## Rattus norvegicus Stat4 (Signal transducer and activator of transcription) [F7FAC1]

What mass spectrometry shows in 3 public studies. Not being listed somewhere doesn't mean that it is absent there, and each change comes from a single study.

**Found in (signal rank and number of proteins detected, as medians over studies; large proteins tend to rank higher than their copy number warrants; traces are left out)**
  spermatids: no. 1200 of 4200 (1 study)
  testis: no. 1400 of 4400 (2 studies, 1200 to 1500)
  spermatocytes: no. 1700 of 4300 (1 study)

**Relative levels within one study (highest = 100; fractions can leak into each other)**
  testis 100, lung 4

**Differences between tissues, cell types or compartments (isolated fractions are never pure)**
  Rattus norvegicus | testis vs kidney | quantified only in testis (n=4)